# FTT1 – 14-3-3-like protein, Chlamydomonas reinhardtii [P52908]

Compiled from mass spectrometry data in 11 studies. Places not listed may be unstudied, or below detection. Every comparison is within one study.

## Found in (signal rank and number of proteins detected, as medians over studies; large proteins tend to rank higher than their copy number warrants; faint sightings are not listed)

  cultured cells; rank 66 of 1900 (8 studies, middle half 62 to 78)

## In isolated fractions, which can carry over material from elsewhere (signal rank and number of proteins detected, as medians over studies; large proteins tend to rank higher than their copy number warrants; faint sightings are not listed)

  cultured cells, culture medium; rank 50 of 690 (1 study)
  cultured cells, extracellular vesicles; rank 190 of 1400 (1 study)
  cultured cells, thylakoid membranes; rank 340 of 1300 (1 study)